**Dnajb11, DnaJ homolog subfamily B member 11 in Rattus norvegicus**

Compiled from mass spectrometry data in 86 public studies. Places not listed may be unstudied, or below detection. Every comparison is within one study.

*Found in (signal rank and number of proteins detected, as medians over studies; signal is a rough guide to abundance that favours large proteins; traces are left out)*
* R28 cells: #190 of 4200 (1 study)
* prostate: #410 of 3900 (1 study)
* INS-1E cells: #560 of 6300 (2 studies, 440 to 680)
* INS-1 832/13 cells: #580 of 3200 (1 study)
* atrial cardiomyocytes: #720 of 4400 (1 study)
* glomerulus: #870 of 6200 (1 study)
* bone marrow mesenchymal stromal cells: #970 of 7300 (1 study)
* kidney tubules: #910 of 5900 (1 study)
* RCS cells: #700 of 3400 (1 study)
* testis: #670 of 3000 (4 studies, 610 to 710)
* astrocytes: #800 of 3700 (1 study)
* NR8383 cells: #810 of 3700 (2 studies, 520 to 1100)
* submandibular gland: #940 of 4700 (1 study)
* cardiac fibroblasts: #750 of 2800 (1 study)
* INS-1 cells: #1000 of 5000 (1 study)
* spermatids: #1000 of 4200 (1 study)
* NR8383 macrophages: #560 of 1300 (1 study)
* cardiomyocytes: #990 of 4000 (3 studies, 910 to 1300)
* cardiomyocyte-neuron co-culture: #810 of 2500 (1 study)
* liver: #970 of 3300 (13 studies, middle half 710 to 1200)
* visual cortex: #750 of 1900 (1 study)
* oligodendrocyte precursor cells: #1000 of 3400 (1 study)
* cortical neurons: #1000 of 3300 (2 studies)
* lung: #1300 of 5100 (3 studies, 1200 to 1500)
* cultured neuronal cells: #1500 of 6300 (1 study)
* skeletal muscle: #1000 of 2600 (2 studies, 810 to 1300)
* spleen: #1000 of 2600 (1 study)
* Sertoli cells: #1400 of 4400 (1 study)
* primitive heart tube: #1800 of 7100 (1 study)
* kidney: #1400 of 4000 (6 studies, 1200 to 2300)
* heart primordium: #1900 of 7200 (1 study)
* PC12 cells: #1400 of 3700 (2 studies, 600 to 2200)
* neurointermediate lobe of pituitary: #2000 of 7400 (2 studies, 1900 to 2000)
* lateral septum: #1400 of 3800 (1 study)
* primary hepatocytes: #1100 of 2200 (1 study)
* left atrium: #1900 of 5600 (1 study)
* right atrium: #1900 of 5700 (1 study)
* C6 cells: #940 of 1300 (1 study)
* medial amygdala: #1800 of 4500 (1 study)
* spinal cord: #2000 of 5500 (4 studies, 1500 to 2900)
* spermatocytes: #1800 of 4300 (1 study)
* thymus: #1700 of 3800 (1 study)
* trigeminal ganglion: #2000 of 4800 (1 study)
* brain: #1700 of 3200 (7 studies, 1200 to 2300)
* ovary: #1500 of 2400 (1 study)
* heart ventricle: #1500 of 2100 (1 study)
* hippocampus: #2300 of 4800 (7 studies, 1300 to 2800)
* medial prefrontal cortex: #2200 of 4500 (1 study)
* cerebral cortex: #2100 of 3900 (1 study)
* right ventricle: #2500 of 5300 (1 study)
* left ventricle: #2600 of 5400 (1 study)
* heart left ventricle: #2100 of 3300 (3 studies, 670 to 2200)
* frontal cortex: #2800 of 5800 (2 studies, 2500 to 3100)
* heart: #2800 of 4600 (5 studies, 1200 to 3000)

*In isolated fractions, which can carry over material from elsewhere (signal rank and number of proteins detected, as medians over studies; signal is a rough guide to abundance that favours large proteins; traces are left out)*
* INS-1E cells, membranes: #250 of 9300 (1 study)
* INS-1E cells, nucleus: #370 of 9300 (1 study)
* liver, microsomes: #440 of 5400 (1 study)
* spermatids, manchette: #350 of 1700 (1 study)
* L6 myoblasts, membranes: #720 of 6200 (1 study)
* NCI-H358 cells in decellularized lung scaffold, extracellular matrix extract (Homo sapiens with Rattus norvegicus): #760 of 3000 (1 study)

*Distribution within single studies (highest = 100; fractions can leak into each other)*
* left atrium 100, right atrium 93, right ventricle 54, left ventricle 47
* liver 100, testis 85, skeletal muscle 49, kidney 34, down to brain 24
* testis 100, kidney 47, skeletal muscle 41, lung 37
* fractions of INS-1E cells: nucleus 100, membranes 95, whole 53, cytoplasm 1

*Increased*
* angiotumoroids of primary rat breast tumor cells co-cultured with adipose-derived microvascular fragments in low-attachment culture vs spheroids of rat adipose-derived microvascular fragments grown in low-attachment culture | angiotumoroid (tumor cells plus microvascular fragments) vs microvascular fragment spheroid | 1.5x (n=4)
* colon tissue of rats | TNBS-induced ulcerative colitis vs untreated control | 1.6x (n=3)
* colonic epithelial cells isolated from male Wistar Munich rats | bile acid diet (1% w/w, 10 days) vs control diet | 1.3x (n=5)

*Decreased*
* liver of male Sprague-Dawley rats | pork protein diet vs casein diet | 1.6x (n=10)

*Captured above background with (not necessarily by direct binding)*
* anti-HA pull-downs from rat INS-1E cells | Tent5a wild-type pull-down vs uninduced control pull-down | quantified only in Tent5a WT (n=4)
* anti-HA pull-downs from rat INS-1E cells | catalytically inactive Tent5a M1 pull-down vs uninduced control pull-down | quantified only in Tent5a M1 (n=4)

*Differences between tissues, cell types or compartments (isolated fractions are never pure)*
* Rattus norvegicus | brain vs liver | 2.1x lower (n=3)
* Rattus norvegicus INS-1E cells | cytoplasm vs total lysate | 42x lower (n=3)
* Rattus norvegicus INS-1E cells | nucleus vs total lysate | 1.8x higher (n=3)
* Rattus norvegicus | kidney vs liver | 1.8x lower (n=3)
* heart tissue of rats | left atrium vs left ventricle | 2.1x higher (n=3)
* Rattus norvegicus | liver vs brain | 3.8x higher (n=8, technical repeats)
* Rattus norvegicus | skeletal muscle vs heart | 2.3x higher (n=8, technical repeats)
* Rattus norvegicus | testis vs kidney | 2.2x higher (n=4)